**UQCRC1, Cytochrome b-c1 complex subunit 1, mitochondrial in Homo sapiens (entries 1 to 252 of 1261)**

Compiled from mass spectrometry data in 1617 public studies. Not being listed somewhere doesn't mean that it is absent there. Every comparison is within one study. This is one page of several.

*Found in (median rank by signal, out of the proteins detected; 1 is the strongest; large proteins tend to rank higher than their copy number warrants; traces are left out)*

- myocardium: no. 26 of 2800 (1 study)
- left ventricle myocardium: no. 33 of 2700 (3 studies, 26 to 120)
- OV231 cells: no. 57 of 7200 (1 study)
- right ventricle myocardium: no. 41 of 2600 (1 study)
- prostate tumor orthograft (Homo sapiens with Mus musculus): no. 47 of 3000 (1 study)
- CA1 region of hippocampus: no. 69 of 5300 (1 study)
- entorhinal cortex: no. 66 of 4800 (1 study)
- interventricular septum: no. 72 of 5400 (1 study)
- left atrium: no. 74 of 5300 (1 study)
- BT12 cells: no. 53 of 2400 (1 study)
- perirhinal cortex: no. 77 of 4900 (1 study)
- heart left ventricle: no. 62 of 3100 (5 studies, 30 to 87)
- right atrium: no. 82 of 5200 (2 studies, 71 to 92)
- soleus muscle: no. 77 of 4700 (2 studies, 64 to 90)
- bile duct: no. 79 of 4600 (1 study)
- acute myeloid leukemia cells: no. 88 of 4300 (1 study)
- right atrial appendage: no. 85 of 3900 (1 study)
- cerebral cortex: no. 100 of 5500 (5 studies, 88 to 200)
- iPSC-derived cardioids: no. 100 of 4600 (1 study)
- left ventricle: no. 110 of 5000 (5 studies, 54 to 150)
- colon goblet cells: no. 120 of 6800 (1 study)
- induced hepatocytes: no. 120 of 5900 (1 study)
- kidney cortex: no. 110 of 4600 (2 studies, 70 to 140)
- transplanted colon organoids: no. 120 of 4700 (1 study)
- type 2 skeletal muscle fibers: no. 75 of 1900 (1 study)
- premotor cortex: no. 110 of 3700 (1 study)
- type 1 skeletal muscle fibers: no. 76 of 1900 (1 study)
- PEO1 cells: no. 140 of 6300 (1 study)
- left atrial appendage: no. 88 of 2200 (1 study)
- muscle-tendon tissue: no. 100 of 3000 (1 study)
- temporal cortex: no. 130 of 4800 (2 studies, 120 to 150)
- occipital artery: no. 120 of 4200 (1 study)
- hippocampal graft (Homo sapiens with Mus musculus): no. 170 of 7600 (1 study)
- skeletal muscle fibers: no. 93 of 2200 (7 studies, 61 to 98)
- occipital cortex: no. 130 of 3800 (1 study)
- differentiated neurons: no. 120 of 3200 (1 study)
- cardiac organoids: no. 160 of 5200 (2 studies, 120 to 200)
- bladder cancer cell lines: no. 150 of 4900 (1 study)
- peripheral blood AML blasts: no. 170 of 5500 (1 study)
- heart: no. 110 of 2400 (6 studies, 39 to 350)
- Purkinje cells: no. 130 of 3400 (1 study)
- iris: no. 120 of 2800 (1 study)
- UPMM3 cells: no. 130 of 3200 (1 study)
- peripheral blood leukemia cells: no. 180 of 5600 (3 studies, 160 to 180)
- TT cells: no. 210 of 8100 (1 study)
- sensorimotor cortex: no. 140 of 3200 (1 study)
- skeletal muscle: no. 110 of 2100 (17 studies, middle half 89 to 120)
- cerebellum: no. 150 of 3700 (5 studies, 85 to 170)
- prefrontal cortex: no. 180 of 5000 (2 studies, 81 to 270)
- DKFZ-BT66 cells: no. 190 of 5700 (1 study)
- AML blasts: no. 190 of 5800 (2 studies, 160 to 220)
- UPMM2 cells: no. 140 of 3000 (1 study)
- skin tumor: no. 200 of 6500 (1 study)
- small intestine epithelium: no. 76 of 890 (1 study)
- PeTa cells: no. 160 of 3700 (1 study)
- gingival fibroblasts (Homo sapiens with Human alphaherpesvirus 1): no. 190 of 5200 (1 study)
- hippocampus: no. 180 of 4100 (4 studies, 72 to 290)
- substantia nigra: no. 160 of 3200 (4 studies, 73 to 210)
- colorectal adenoma: no. 200 of 5200 (2 studies)
- jejunal enterocytes: no. 220 of 6200 (1 study)
- HSC-6 cells: no. 160 of 3200 (1 study)
- prostate tumor xenograft: no. 110 of 1500 (1 study)
- pheochromocytoma cells: no. 170 of 3600 (1 study)
- 451Lu cells: no. 180 of 4000 (1 study)
- prostate cancer organoids: no. 240 of 7100 (1 study)
- temporal artery: no. 190 of 4200 (1 study)
- SCC-25 cells: no. 170 of 3300 (1 study)
- parietal cortex: no. 180 of 3700 (1 study)
- craniopharyngioma: no. 180 of 3600 (1 study)
- HepAD38 cells: no. 200 of 4400 (1 study)
- OV81.2 cells: no. 250 of 7200 (1 study)
- QH cells: no. 180 of 3500 (1 study)
- dentate gyrus: no. 210 of 4900 (1 study)
- middle temporal gyrus: no. 170 of 3200 (1 study)
- SK-MEL-28 cells: no. 260 of 7000 (2 studies, 240 to 280)
- ileal surface epithelium: no. 100 of 1100 (1 study)
- LS1034 cells: no. 270 of 7900 (1 study)
- NUGC-4 cells: no. 150 of 2300 (1 study)
- brain: no. 200 of 4300 (6 studies, 100 to 410)
- iPSC-derived cardiomyocytes: no. 210 of 4600 (8 studies, middle half 170 to 650)
- jejunal mucosa: no. 250 of 6400 (1 study)
- colon mucosa: no. 190 of 3700 (4 studies, 160 to 280)
- proximal tubular epithelial cells: no. 250 of 6400 (1 study)
- ascending colon: no. 160 of 2300 (1 study)
- ileum: no. 190 of 3500 (1 study)
- lung microvascular endothelial cells: no. 220 of 4600 (1 study)
- temporal lobe: no. 200 of 3800 (1 study)
- brainstem: no. 210 of 4000 (1 study)
- liver spheroids: no. 200 of 3700 (2 studies, 170 to 240)
- frontal cortex: no. 200 of 3500 (6 studies, 100 to 2600)
- NUGC cells: no. 160 of 2200 (1 study)
- primary hepatocytes: no. 240 of 4900 (3 studies, 190 to 260)
- limbal epithelial stem cells: no. 220 of 4100 (1 study)
- retinal pigment epithelium: no. 290 of 7100 (1 study)
- KYSE-270 cells: no. 310 of 8300 (1 study)
- LM3 cells: no. 250 of 5300 (1 study)
- iPSC-derived cardiac cells: no. 290 of 6800 (1 study)
- intervertebral disc (Homo sapiens with Mycobacterium tuberculosis): no. 130 of 1400 (1 study)
- stem cell-derived cardiomyocyte aggregates: no. 220 of 4000 (1 study)
- cerebellar cortex: no. 140 of 1500 (1 study)
- naive pluripotent stem cells: no. 230 of 4300 (1 study)
- peripheral blood leukocytes: no. 230 of 4100 (1 study)
- H4 cells: no. 260 of 5100 (1 study)
- SU-DIPGXIII cells: no. 180 of 2600 (1 study)
- 92-1 cells: no. 200 of 2900 (1 study)
- 1321N1 cells: no. 380 of 11000 (1 study)
- kidney tubules: no. 260 of 5000 (1 study)
- SU.86.86 cells: no. 330 of 7900 (1 study)
- iPSC-derived macrophages: no. 250 of 4500 (4 studies, 220 to 720)
- gastric tumor tissue: no. 140 of 1500 (1 study)
- MDA-MB-435 cells: no. 170 of 2000 (1 study)
- pelvis: no. 270 of 5400 (1 study)
- RH36 cells: no. 240 of 4300 (1 study)
- femoral artery: no. 230 of 3600 (1 study)
- colorectal cancer organoids: no. 260 of 4600 (4 studies, 110 to 970)
- colon: no. 250 of 4300 (9 studies, middle half 190 to 290)
- paraganglioma: no. 220 of 3500 (1 study)
- SEM cells: no. 340 of 8100 (1 study)
- CD34+ bone marrow cells: no. 250 of 4100 (1 study)
- gastric cancer cell lines: no. 330 of 7500 (1 study)
- kidney: no. 200 of 2700 (10 studies, middle half 130 to 220)
- retina: no. 250 of 4100 (2 studies, 200 to 300)
- brain parenchyma: no. 93 of 570 (1 study)
- PSN1 cells: no. 370 of 8900 (1 study)
- brown adipocytes: no. 220 of 3100 (1 study)
- iPSC-derived skeletal muscle cells: no. 140 of 1200 (1 study)
- THP-1 cells (Homo sapiens with Semliki Forest virus): no. 280 of 4900 (1 study)
- microglia: no. 340 of 7200 (1 study)
- ML-2 cells: no. 300 of 5800 (1 study)
- valve interstitial cells: no. 350 of 7600 (1 study)
- placental villi (Homo sapiens with Zika virus): no. 230 of 3200 (1 study)
- kidney tubulointerstitium: no. 330 of 6800 (1 study)
- MKN45 cells: no. 200 of 2400 (1 study)
- Merkel cell carcinoma xenograft tumor (Homo sapiens with Mus musculus): no. 420 of 11000 (1 study)
- Calu-3 cells: no. 350 of 7400 (2 studies, 150 to 550)
- iPSC-derived microglia: no. 280 of 4800 (4 studies, 170 to 470)
- NB1 cells: no. 380 of 8300 (2 studies, 320 to 430)
- UPMD2 cells: no. 230 of 3200 (1 study)
- 22Rv1 cells: no. 290 of 5100 (9 studies, middle half 240 to 400)
- Expi293F cells: no. 240 of 3400 (1 study)
- hepatocyte spheroids: no. 240 of 3200 (3 studies, 200 to 370)
- OVCAR-3 cells: no. 360 of 7300 (3 studies, 68 to 610)
- RT-112 cells: no. 210 of 2600 (1 study)
- granulosa cells: no. 270 of 4000 (4 studies, 160 to 700)
- motor cortex: no. 230 of 3000 (1 study)
- olfactory bulb: no. 230 of 3000 (2 studies, 160 to 310)
- medulloblastoma: no. 370 of 7700 (2 studies, 310 to 440)
- HUVEC-CS cells: no. 330 of 5900 (1 study)
- liver metastasis: no. 360 of 7000 (1 study)
- pancreas: no. 290 of 4500 (5 studies, 110 to 330)
- adrenal medulla: no. 210 of 2400 (1 study)
- rectal cancer: no. 270 of 4000 (1 study)
- neural stem cells: no. 400 of 8400 (2 studies, 300 to 490)
- sperm: no. 220 of 2600 (9 studies, middle half 150 to 310)
- SW1710 cells: no. 220 of 2500 (1 study)
- 143B cells: no. 290 of 4500 (1 study)
- HBLAK cells: no. 220 of 2400 (1 study)
- neuroepithelial stem cells: no. 250 of 3200 (1 study)
- monocytes (Homo sapiens with Zika virus): no. 230 of 2800 (1 study)
- HepG2 cells: no. 340 of 6000 (20 studies, middle half 260 to 490)
- skin mast cells: no. 240 of 2900 (1 study)
- MNT-1 cells: no. 340 of 5800 (2 studies, 150 to 520)
- brainstem organoids: no. 250 of 3000 (1 study)
- C-28/I2 cells: no. 280 of 3800 (1 study)
- BLM cells: no. 400 of 7700 (1 study)
- JJN-3 cells: no. 420 of 8400 (1 study)
- WaGa cells (Homo sapiens with Merkel cell polyomavirus): no. 290 of 4200 (1 study)
- iPSC-derived astrocytes: no. 380 of 6800 (4 studies, 170 to 580)
- placental villi: no. 260 of 3200 (1 study)
- KM12C cells: no. 380 of 6800 (1 study)
- proximal colon: no. 180 of 1600 (1 study)
- jejunal enteroids: no. 380 of 6700 (1 study)
- KM12SM cells: no. 380 of 6700 (1 study)
- THP-1 cells (Homo sapiens with Mycobacterium marinum): no. 260 of 3100 (1 study)
- 293T cells (Homo sapiens with Severe acute respiratory syndrome coronavirus 2): no. 410 of 7600 (1 study)
- SIG-M5 cells: no. 360 of 5800 (1 study)
- OCI-AML5 cells: no. 360 of 5900 (1 study)
- alveolar type 2 epithelial cells: no. 240 of 2600 (1 study)
- glioblastoma stem cells: no. 260 of 2900 (2 studies, 160 to 350)
- DKFZ-BT40 cells: no. 360 of 5600 (1 study)
- vertebra: no. 360 of 5700 (1 study)
- visceral adipose tissue: no. 230 of 2300 (3 studies, 210 to 300)
- cardiac microtissue: no. 270 of 3300 (1 study)
- H292 cells: no. 200 of 1700 (1 study)
- glioblastoma tumor: no. 270 of 3100 (1 study)
- bone marrow leukemic blasts: no. 220 of 2200 (1 study)
- ovarian tumor: no. 410 of 7300 (3 studies, 360 to 490)
- CD4+ CAR-T cells: no. 340 of 5100 (1 study)
- hepatocytes: no. 290 of 3500 (7 studies, 220 to 390)
- terminal ileum: no. 190 of 1500 (1 study)
- placenta barrier model: no. 410 of 7000 (1 study)
- VCaP cells: no. 390 of 6300 (2 studies, 300 to 480)
- liver: no. 340 of 4700 (21 studies, middle half 260 to 380)
- CD8+ T cell clones: no. 260 of 2800 (1 study)
- A431 cells: no. 390 of 6200 (4 studies, 240 to 540)
- prostate cancer cells: no. 330 of 4500 (4 studies, 160 to 1300)
- pelvis bone marrow: no. 370 of 5500 (1 study)
- ME-1 cells: no. 380 of 5800 (1 study)
- KURAMOCHI cells: no. 350 of 5100 (1 study)
- myospheres: no. 250 of 2500 (1 study)
- gastric tumor tissue immune cells: no. 200 of 1600 (1 study)
- tubulointerstitium: no. 180 of 1300 (1 study)
- CHLA-266 cells: no. 260 of 2700 (1 study)
- medulloblastoma tumor: no. 460 of 8300 (1 study)
- amygdala: no. 210 of 1700 (1 study)
- cultured cancer cells: no. 460 of 8300 (1 study)
- exocrine pancreas: no. 390 of 5800 (2 studies, 320 to 460)
- Huh7 cells (Homo sapiens with MERS coronavirus): no. 420 of 6900 (1 study)
- germinal vesicle oocytes: no. 400 of 6000 (1 study)
- KM12 cells: no. 380 of 5500 (2 studies, 230 to 530)
- HCT116 cells: no. 370 of 5300 (33 studies, middle half 320 to 600)
- pancreatic duct-like organoids: no. 370 of 5200 (2 studies, 190 to 550)
- brain capillary: no. 100 of 390 (1 study)
- VL-17A cells: no. 400 of 6100 (1 study)
- Ewing sarcoma cells: no. 440 of 7300 (1 study)
- PLB-985 cells: no. 400 of 5900 (1 study)
- patient-derived tumoroids: no. 420 of 6600 (1 study)
- MCF10A cells: no. 300 of 3400 (11 studies, middle half 240 to 450)
- pancreatic neuroendocrine neoplasm: no. 440 of 7000 (1 study)
- A431/CCKBR cells: no. 310 of 3500 (1 study)
- adipocytes: no. 320 of 3700 (2 studies, 230 to 410)
- MV4-11 cells: no. 420 of 6300 (6 studies, 340 to 660)
- adipose tissue mast cells: no. 290 of 3000 (1 study)
- KMS-34 cells: no. 360 of 4700 (1 study)
- hepatocyte-like cells: no. 300 of 3300 (1 study)
- WM239A cells: no. 450 of 7200 (1 study)
- SK-MEL-147 cells: no. 470 of 8000 (1 study)
- pancreatic ductal adenocarcinoma xenograft (Homo sapiens with Mus musculus): no. 280 of 2800 (1 study)
- HBEC3-KT cells: no. 360 of 4600 (1 study)
- skull bone marrow: no. 350 of 4300 (1 study)
- intestinal organoid monolayers (Homo sapiens with microbial community): no. 420 of 6300 (1 study)
- imBMEP-A cells: no. 310 of 3500 (1 study)
- NCI-H292 cells: no. 240 of 2000 (1 study)
- hTERT-BJ-5ta fibroblasts: no. 260 of 2300 (1 study)
- Huh7 cells: no. 440 of 6900 (13 studies, middle half 340 to 480)
- SW480 and SW620 cells: no. 320 of 3700 (1 study)
- Huh7 xenograft tumor (Homo sapiens with Mus musculus): no. 350 of 4400 (1 study)
- SW48 cells: no. 310 of 3400 (1 study)
- MDA-MB-415 cells: no. 340 of 4000 (1 study)
- HCC1937 cells: no. 340 of 4100 (1 study)
- LS174T cells: no. 370 of 4700 (2 studies, 260 to 480)
- CD34+ hematopoietic stem/progenitor cells: no. 450 of 7000 (1 study)
- distal colon: no. 210 of 1600 (1 study)
- induced neurons: no. 410 of 5900 (5 studies, 290 to 3100)
- colorectal tumor: no. 350 of 4000 (5 studies, 210 to 880)
- diffuse intrinsic pontine glioma cells: no. 280 of 2600 (1 study)
- vertebra bone marrow: no. 400 of 5400 (1 study)
- adrenal gland: no. 430 of 6300 (3 studies, 240 to 550)
- Hs 766T cells: no. 270 of 2400 (2 studies, 210 to 330)
- LS180 cells: no. 570 of 11000 (1 study)
- cultured adipocytes: no. 430 of 6000 (1 study)
- U-87 MG cells: no. 400 of 5200 (4 studies, 250 to 1500)